Caenorhabditis elegans Small-subunit processome (CELE_F27C1.6) [P91280]

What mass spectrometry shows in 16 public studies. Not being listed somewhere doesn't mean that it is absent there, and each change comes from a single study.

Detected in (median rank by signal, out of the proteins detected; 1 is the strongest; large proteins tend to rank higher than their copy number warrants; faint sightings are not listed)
- gonad	rank 730 of 2500 (1 study)
- whole animal	rank 2000 of 5000 (3 studies, 1600 to 2000)
- whole organism	rank 2100 of 4500 (5 studies, 1200 to 3300)
- young adult	rank 2500 of 5200 (2 studies, 2000 to 3000)
- whole body	rank 2700 of 5100 (3 studies, 2300 to 3500)

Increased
- ncl-1 RNAi vs control RNAi at adult day 2, in whole adult Caenorhabditis elegans worms fed E. coli HT115: 1.6x (n=5)
- ncl-1 RNAi vs control RNAi at adult day 6, in whole adult Caenorhabditis elegans worms fed E. coli HT115: 1.8x (n=5)

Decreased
- day 5 vs day 1 of adulthood, wild type, in whole adult C. elegans worms: 3.7x (n=4)
- cisplatin (300 ug/ml, 6 h) vs untreated, in 1-day-old adult Caenorhabditis elegans wild-type worms: 1.4x (n=4)

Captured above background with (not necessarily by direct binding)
- DAF-16::TurboID pull-down in daf-2(e1370) vs control line pull-down, in streptavidin pull-downs of biotinylated proteins from whole Caenorhabditis elegans animals: 35x (n=3)
- UV-crosslinked vs non-crosslinked oligo(dT) capture, wild type, in oligo(dT) pull-downs from young adult wild-type Caenorhabditis elegans worms: quantified only in WT crosslinked (n=2)
- UV-crosslinked vs non-crosslinked oligo(dT) capture, vhl-1(ok161) mutant, in oligo(dT) pull-downs from young adult vhl-1(ok161) mutant Caenorhabditis elegans worms: 26x (n=2)

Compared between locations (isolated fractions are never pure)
- gonad vs intestine, single-worm tissue, in Caenorhabditis elegans: quantified only in gonad, 1 worm (n=6)
- gonad vs intestine, tissue pooled from five worms, in Caenorhabditis elegans: 3.4x higher (n=4)